# Uaca Uveal autoantigen with coiled-coil domains and ankyrin repeats, Rattus norvegicus [D3ZGS5]

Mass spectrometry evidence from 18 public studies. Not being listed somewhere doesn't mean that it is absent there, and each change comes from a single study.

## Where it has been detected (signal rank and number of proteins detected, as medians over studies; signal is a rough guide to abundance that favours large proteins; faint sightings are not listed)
primitive heart tube	rank 1500 of 7100 (1 study)
right atrium	rank 1800 of 5700 (1 study)
heart	rank 2000 of 6500 (2 studies, 890 to 3100)
left atrium	rank 1900 of 5600 (1 study)
glomerulus	rank 2200 of 6200 (1 study)
INS-1 cells	rank 2100 of 5000 (1 study)
left ventricle	rank 2200 of 5400 (1 study)
neurointermediate lobe of pituitary	rank 2600 of 7400 (2 studies, 1500 to 3700)
right ventricle	rank 2200 of 5300 (1 study)
prostate	rank 2000 of 3900 (1 study)
heart primordium	rank 3100 of 7200 (1 study)
kidney	rank 3200 of 7600 (2 studies, 2600 to 3800)
cardiomyocytes	rank 2700 of 5500 (1 study)
kidney tubules	rank 2900 of 5900 (1 study)
heart left ventricle	rank 2200 of 3300 (1 study)
spermatids	rank 2700 of 4200 (1 study)
submandibular gland	rank 3100 of 4700 (1 study)
INS-1E cells	rank 4700 of 10000 (1 study)

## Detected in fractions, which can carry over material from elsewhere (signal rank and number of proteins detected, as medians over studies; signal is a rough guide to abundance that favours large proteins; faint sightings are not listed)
INS-1E cells, nucleus	rank 2200 of 9300 (1 study)

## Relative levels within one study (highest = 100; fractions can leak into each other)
fractions of INS-1E cells: nucleus 100, membranes 30, whole 26, cytoplasm 22

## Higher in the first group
right cerebral cortex of adult rats | MCAO with 14 days reperfusion vs sham | 1.9x (n=4)

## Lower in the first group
rat INS-1E insulinoma cells | thapsigargin 200 nM (24 h) vs untreated | 1.4x (n=2)

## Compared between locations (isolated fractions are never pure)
Rattus norvegicus INS-1E cells | cytoplasm vs total lysate | 1.6x lower (n=3)
Rattus norvegicus INS-1E cells | nucleus vs total lysate | 3.6x higher (n=3)
heart tissue of rats | right atrium vs right ventricle | 1.5x higher (n=3)

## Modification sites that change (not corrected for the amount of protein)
S265 phosphorylation (A0A0G2JT68): differentiated rat L6 myotubes | DNP vs untreated | 4.5x lower (n=4)
S265 phosphorylation (A0A0G2JT68): differentiated rat L6 myotubes | aripiprazole vs untreated | 2.9x lower (n=4)